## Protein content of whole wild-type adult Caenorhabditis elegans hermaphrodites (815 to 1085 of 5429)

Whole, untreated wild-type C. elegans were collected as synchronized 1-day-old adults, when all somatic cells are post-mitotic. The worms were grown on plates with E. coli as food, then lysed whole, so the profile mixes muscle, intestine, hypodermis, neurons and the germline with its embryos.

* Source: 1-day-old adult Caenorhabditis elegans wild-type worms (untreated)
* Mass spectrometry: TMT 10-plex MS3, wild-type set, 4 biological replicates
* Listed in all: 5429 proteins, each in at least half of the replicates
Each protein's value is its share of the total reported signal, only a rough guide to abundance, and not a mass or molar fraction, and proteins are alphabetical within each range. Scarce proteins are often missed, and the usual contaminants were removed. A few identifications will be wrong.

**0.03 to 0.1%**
* ATP synthase F(0) complex subunit B1, mitochondrial (asb-1)
* Mitotic checkpoint serine/threonine-protein kinase bub-1 (bub-1)
* SXP/RAL-2 family protein Ani s 5-like cation-binding domain-containing protein (C06A8.3)
* Eukaryotic translation initiation factor 5 (C37C3.2)
* RING-type E3 ubiquitin transferase (C52E12.1)
* Cell Division Cycle related (cdc-37)
* ATP-dependent Clp protease ATP-binding subunit clpX-like, mitochondrial (CELE_D2030.2)
* C-type LECtin (CELE_F28B4.3)
* CYTH domain-containing protein (CELE_F35D11.4)
* 26S proteasome non-ATPase regulatory subunit 5 (CELE_F35G12.12)
* TOG domain-containing protein (CELE_F54A3.2)
* Ensconsin (CELE_M01B12.4)
* AB hydrolase-1 domain-containing protein (CELE_Y73C8B.3)
* Protein F37C4.5 (CELE_ZK1055.7)
* MICOS complex subunit MIC19 (chch-3)
* Uncharacterized oxidoreductase F53C11.3 (decr-1.1)
* DeHydrogenases, Short chain (dhs-13)
* DeHydrogenases, Short chain (dhs-14)
* DihydroLipoyllysine-residue AcetylTransferase (dlat-2)
* Disks large homolog 1 (dlg-1)
* NADPH--cytochrome P450 reductase (emb-8)
* Fatty-acid and retinol-binding protein 1 (far-1)
* Fatty acyl-CoA reductase (fard-1)
* Putative glucosylceramidase 4 (gba-4)
* GUanylate Kinase (guk-1)
* HAlF transporter (PGP related) (haf-9)
* HoloCentric chromosome binding Protein (hcp-2)
* HuMPback (Dorsal lumps) (hmp-1)
* Heterogeneous nuclear ribonucleoprotein K homolog (hrpk-1)
* Probable isocitrate dehydrogenase [NAD] subunit beta, mitochondrial (idhb-1)
* Intermediate Filament Organize (ifo-1)
* Isovaleryl-CoA dehydrogenase (ivd-1)
* Kinesin-like protein klp-12 (klp-12)
* Aminopeptidase ltah-1.1 (ltah-1.1)
* Papilin (mlt-11)
* Multidrug resistance-associated protein 5 (mrp-5)
* Nuclear cap-binding protein subunit 1 (ncbp-1)
* Probable NADH dehydrogenase [ubiquinone] 1 alpha subcomplex subunit 5 (ndua-5)
* Nicalin (nra-2)
* NOT-Like (Yeast CCR4/NOT complex component) (ntl-2)
* NUCleoBindin homolog (nucb-1)
* NADH dehydrogenase [ubiquinone] flavoprotein 1, mitochondrial (nuo-1)
* Proliferating cell nuclear antigen (pcn-1)
* Peroxiredoxin prdx-2 (prdx-2)
* Yeast PRP (Splicing factor) related (prp-17)
* Orotate phosphoribosyltransferase (R12E2.11)
* Large ribosomal subunit protein uL23B (rpl-23A.2)
* RNA POlymerase I (A) subunit (rpoa-49)
* Small ribosomal subunit protein uS7 (rps-5)
* 26S proteasome regulatory subunit 7 (rpt-1)
* Yeast SEC homolog (sec-23)
* Probable small nuclear ribonucleoprotein Sm D2 (snr-4)
* FACT complex subunit spt-16 (spt-16)
* SWI/SNF chromatin remodeling complex core catalytic subunit swsn-4 (swsn-4)
* 6-phosphogluconate dehydrogenase, decarboxylating (T25B9.9)
* Poly [ADP-ribose] polymerase tankyrase (tank-1)
* TropoNin T (tnt-4)
* Triosephosphate isomerase (tpi-1)
* Uridine 5'-monophosphate synthase (umps-1)
* V-type proton ATPase 116 kDa subunit a 1 (unc-32)
* V-type proton ATPase 16 kDa proteolipid subunit 2/3 (vha-2)
* Worm AIF (Apoptosis inducing factor) Homolog (wah-1)
* Ribosome biogenesis protein NOP53 (Y39B6A.33)
* Ribosome production factor 2 homolog (Y54E10A.10)

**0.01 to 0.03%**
* Acyl-CoA-binding protein homolog 3 (acbp-3)
* Probable medium-chain specific acyl-CoA dehydrogenase 10, mitochondrial (acdh-10)
* Acyl CoA DeHydrogenase (acdh-13)
* Acyl CoA DeHydrogenase (acdh-3)
* ACaD (ACAD, acyl-CoA Dehydrogenase) Sequence homolog (acds-10)
* Adenylosuccinate synthetase (adss-1)
* Aldehyde dehydrogenase (alh-4)
* Anillin-like protein 2 (ani-2)
* AdaPtin, Gamma chain (Clathrin associated complex) (apg-1)
* Actin-related protein 3 (arx-1)
* ASpartyl Protease (asp-14)
* Aspartic protease 4 (asp-4)
* ATLastiN (Endoplasmic reticulum GTPase) related (atln-1)
* Complex I-B14.7 (B0491.5)
* Putative endoplasmic reticulum metallopeptidase 1-A (B0495.7)
* Bestrophin homolog 14 (best-14)
* NADH dehydrogenase [ubiquinone] 1 beta subcomplex subunit 9 (C16A3.5)
* Probable histone deacetylase complex subunit SAP18 (C16C10.4)
* G domain-containing protein (C18B2.5)
* Probable UDP-N-acetylglucosamine pyrophosphorylase (C36A4.4)
* HTH OST-type domain-containing protein (C38D4.4)
* Cystatin (C39B5.5)
* Chitin-binding type-2 domain-containing protein (C39D10.7)
* Uncharacterized protein C44B7.5 (C44B7.5)
* EGF-like domain-containing protein (C49C3.4)
* Conserved Cysteine/Glycine domain protein (ccg-1)
* Cell Division Cycle related (cdc-5l)
* DUF1525 domain-containing protein (CELE_D1054.10)
* COX assembly mitochondrial protein (CELE_F01F1.2)
* UPF0506 domain-containing protein (CELE_F07C3.2)
* CCHC-type domain-containing protein (CELE_F07E5.5)
* Mitochondrial glutamate carrier 1 (CELE_F20D1.9)
* Rieske domain-containing protein (CELE_F20D6.11)
* Phosphoacetylglucosamine mutase (CELE_F21D5.1)
* WD_REPEATS_REGION domain-containing protein (CELE_F46C5.9)
* WD_REPEATS_REGION domain-containing protein (CELE_F49D11.10)
* D-2-hydroxyglutarate dehydrogenase, mitochondrial (CELE_F54D5.12)
* ADP-ribosylation factor GTPase-activating protein 1 (CELE_K02B12.7)
* CCHC-type domain-containing protein (CELE_K08D12.3)
* FAD-dependent oxidoreductase domain-containing protein 1 (CELE_M04B2.4)
* HIG1 domain-containing protein (CELE_M05D6.5)
* EGF-like domain-containing protein (CELE_R08E3.1)
* EGF-like domain-containing protein (CELE_R09H10.5)
* EIF3k (CELE_T16G1.9)
* 60S ribosomal export protein NMD3 (CELE_T25G3.3)
* Developmentally-regulated GTP-binding protein 1 (CELE_T28D6.6)
* Protein transport protein Sec61 subunit beta (CELE_Y38F2AR.9)
* U3 small nucleolar RNA-associated protein 13 C-terminal domain-containing protein (CELE_Y53C12B.1)
* C3H1-type domain-containing protein (CELE_Y53G8AR.9)
* RRM domain-containing protein (CELE_Y55F3AM.3)
* Cytidyltransferase-like domain-containing protein (CELE_Y65B4A.8)
* Coiled-coil domain-containing protein (CELE_Y73E7A.1)
* Lysosomal cobalamin transporter (CELE_Y87G2A.13)
* RNA helicase (CELE_Y94H6A.5)
* PDZ domain-containing protein (CELE_ZK1321.4)
* tRNA (adenine(58)-N(1))-methyltransferase non-catalytic subunit TRM6 (CELE_ZK858.7)
* Calponin homology domain-containing protein (chdp-1)
* Chitinase-like protein C25A8.4 (cht-3)
* CDGSH Iron Sulfur Domain protein homolog (cisd-1)
* C-type LECtin (clec-63)
* Calcineurin-interacting protein 2 (cnp-2)
* COLlagen (col-119)
* Coronin-like protein cor-1 (cor-1)
* Peroxisomal catalase 1 (ctl-2)
* CU (Copper) ATPase (cua-1)
* Peptidyl-prolyl cis-trans isomerase 7 (cyn-7)
* Centromere/kinetochore protein zw10 homolog (czw-1)
* DreBriN 1/DreBriN-like (Where Drebrin is from Developmentally REgulated BRaIN protein) family homolog (dbn-1)
* Protein dhs-3 (dhs-3)
* DeHydrogenases, Short chain (dhs-6)
* DNaJ domain (Prokaryotic heat shock protein) (dnj-19)
* DNaJ domain (Prokaryotic heat shock protein) (dnj-9)
* Aspartyl aminopeptidase (dnpp-1)
* Dipeptidyl Peptidase Four (IV) family (dpf-3)
* Dicer Related Helicase (drh-3)
* DYnein Chain, light Intermediate (dyci-1)
* Enoyl-CoA Hydratase (ech-5)
* Enhancer of Glp-One (Glp-1) (ego-2)
* Eukaryotic translation initiation factor 2A (eif-2A)
* Eukaryotic translation initiation factor 2 subunit 2 (eif-2beta)
* Eukaryotic translation initiation factor 3 subunit G (eif-3.G)
* Endoplasmic Reticulum Protein homolog (erp-44.1)
* Putative phospholipase B-like 2 (F09B12.3)
* Golgi apparatus protein 1 homolog (F14E5.2)
* Probable phosphoserine aminotransferase (F26H9.5)
* GILT-like protein F37H8.5 (F37H8.5)
* Phenylalanyl Amino-acyl tRNA Synthetase (fars-1)
* Phenylalanyl Amino-acyl tRNA Synthetase (fars-2)
* Ferritin (ftn-2)
* FUS/TLS RNA binding protein homolog (fust-1)
* Poly(A) RNA polymerase gld-2 (gld-2)
* Probable GMP synthase [glutamine-hydrolyzing] (gmps-1)
* Probable glycerol-3-phosphate dehydrogenase 2 (gpdh-2)
* Glutathione peroxidase (gpx-2)
* Glycogen synthase kinase-3 (gsk-3)
* Gelsolin-like protein 1 (gsnl-1)
* Probable glutathione S-transferase gst-36 (gst-36)
* 3-hydroxyisobutyryl-CoA hydrolase, mitochondrial (hach-1)
* High mobility group protein 1.2 (hmg-1.2)
* Hydroxyacid-oxoacid transhydrogenase, mitochondrial (hphd-1)
* NADH-cytochrome b5 reductase (hpo-19)
* Heavy chain, Unconventional Myosin (hum-5)
* Isocitrate dehydrogenase (idhg-1)
* Innexin-12 (inx-12)
* Increased Sodium Tolerance Related (istr-1)
* Putative NipSnap protein K02D10.1 (K02D10.1)
* K+/Cl-Cotransporter (kcc-1)
* Kynureninase (kynu-1)
* Leucine carboxyl methyltransferase 1 (lcmt-1)
* Target of rapamycin homolog (let-363)
* Very-long-chain 3-oxooacyl-coA reductase let-767 (let-767)
* DIOX_N domain-containing protein (lin-40)
* MAO-C-like dehydratase domain (maoc-1)
* Microtubule-associated protein homolog maph-1.1 (maph-1.1)
* Plasma membrane calcium-transporting ATPase mca-1 (mca-1)
* DNA replication licensing factor mcm-5 (mcm-5)
* Probable methionine synthase (metr-1)
* Mitotic chromosome and X-chromosome-associated protein mix-1 (mix-1)
* Monensin-resistant homolog 2 (mon-2)
* Mitochondrial Ribosomal Protein, Large (mrpl-12)
* Mitochondrial Ribosomal Protein, Large (mrpl-34)
* Mitochondrial Ribosomal Protein, Large (mrpl-38)
* Mitochondrial Ribosomal Protein, Large (mrpl-40)
* Large ribosomal subunit protein mL45 (mrpl-45)
* Small ribosomal subunit protein mS25 (mrps-25)
* Mitochondrial Ribosomal Protein, Small (mrps-34)
* Small ribosomal subunit protein uS5m (mrps-5)
* Small ribosomal subunit protein uS9m (mrps-9)
* mRNA transport homolog 4 (mtr-4)
* Methionine synthase reductase (mtrr-1)
* Transmembrane matrix receptor MUP-4 (mup-4)
* NCK (Non-Catalytic region of tyrosine Kinase) adaptor protein family (nck-1)
* NADH Ubiquinone oxidoreductase Fe-S protein (nduf-5)
* Probable NADH dehydrogenase [ubiquinone] iron-sulfur protein 7, mitochondrial (nduf-7)
* Probable NADH dehydrogenase [ubiquinone] flavoprotein 2, mitochondrial (nduv-2)
* Annexin (nex-3)
* Neuropeptide-Like Protein (nlp-26)
* Nuclear Pore complex Protein (npp-8)
* Na(+)/H(+) exchange regulatory cofactor-like protein nrfl-1 (nrfl-1)
* Progestin and adipoQ receptor-like protein 1 (paqr-1)
* Proteasome subunit alpha type-3 (pas-7)
* Integrin-linked protein kinase homolog pat-4 (pat-4)
* Proteasome subunit beta type-2 (pbs-4)
* Putative choline-phosphate cytidylyltransferase (pcyt-1)
* Pyruvate dehydrogenase E1 component subunit beta, mitochondrial (pdhb-1)
* Profilin-1 (pfn-1)
* Serine/threonine-protein phosphatase Pgam5, mitochondrial (pgam-5)
* ProstaGlandin E Synthase homolog (pges-2)
* Guanyl-specific ribonuclease pgl-3 (pgl-3)
* p-GlycoProtein related (pgp-2)
* Protein pid-3 (pid-3)
* Peroxisomal Membrane Protein related (pmp-1)
* Peroxisomal Membrane Protein related (pmp-5)
* ParaPleGiN AAA protease family (ppgn-1)
* Piwi-like protein (prg-1)
* Yeast PRP (Splicing factor) related (prp-6)
* Pyruvate kinase (pyk-2)
* Inorganic pyrophosphatase 1 (pyp-1)
* Uncharacterized protein R102.4 (R102.4)
* Ras-related protein Rab-10 (rab-10)
* Regulator of chromosome condensation (ran-3)
* Probable-ribose 5-phosphate isomerase (rpia-1)
* Large ribosomal subunit protein uL5B (rpl-11.2)
* Proteasome Regulatory Particle, Non-ATPase-like (rpn-8)
* DNA-directed RNA polymerase I subunit RPA2 homolog (rpoa-2)
* Small ribosomal subunit protein eS25 (rps-25)
* Ribosome biogenesis regulatory protein homolog (rrsr-1)
* Probable splicing factor, arginine/serine-rich 5 (rsp-5)
* Piwi-like protein (sago-1)
* Probable S-adenosylmethionine synthase 4 (sams-4)
* Serine/threonine-protein phosphatase 6 regulatory subunit (saps-1)
* Yeast SEC homolog (sec-22)
* S5 DRBM domain-containing protein (sel-1)
* E3 ubiquitin-protein ligase hrd-1 (sel-11)
* Histone-lysine N-methyltransferase set-18 (set-18)
* Surfeit locus protein 4 homolog (sft-4)
* SKI (Yeast SuperKIller) Helicase homolog (skih-2)
* SLY1 homolog (sly-1)
* SWI/SNF-related matrix-associated actin-dependent regulator of chromatin subfamily A containing DEAD/H box 1 homolog (smrd-1)
* Probable small nuclear ribonucleoprotein G (snr-7)
* Small nuclear ribonucleoprotein associated homolog 13 (snu-13)
* Sorting NeXin (snx-1)
* Stomatin-like protein stl-1 (stl-1)
* Acetoacetyl-CoA synthetase (sur-5)
* Serine/threonine-protein phosphatase 2A regulatory subunit sur-6 (sur-6)
* 2-hydroxyacyl-CoA lyase 2 (T26C12.1)
* Translocase, Inner Mitochondrial Membrane (timm-23)
* DNA topoisomerase 1 (top-1)
* TPX2 (Targeting Protein for Xenopus Klp2)-Like (tpxl-1)
* tRNA (guanine(26)-N(2))-dimethyltransferase (trm-1)
* TeTratriCopeptide repeat domain protein related (ttc-37)
* Transthyretin-like protein 2 (ttr-2)
* Splicing factor U2AF 65 kDa subunit (uaf-1)
* Ubiquitin carboxyl-terminal hydrolase ubh-4 (ubh-4)
* Ubiquilin (ubql-1)
* Ubiquinol-Cytochrome c oxidoReductase complex (ucr-2.3)
* Putative UDP-glucuronosyltransferase ugt-46 (ugt-46)
* Uridine and thymidine phosphorylase (upp-1)
* Related to yeast Vacuolar Protein Sorting factor (vps-4)
* Tryptophanyl(W) Amino-acyl tRNA Synthetase (wars-1)
* WD repeat-containing protein 46 (wdr-46)
* Putative phospholipase B-like 1 (Y37D8A.2)
* YKT6 (Yeast v-SNARE) homolog (ykt-6)
* Receptor expression-enhancing protein (yop-1)
* Probable adenylate kinase isoenzyme ZK673.2 (ZK673.2)
* Probable dolichyl-diphosphooligosaccharide--protein glycosyltransferase subunit 3 (ZK686.3)
* Zinc finger protein ztf-7 (ztf-7)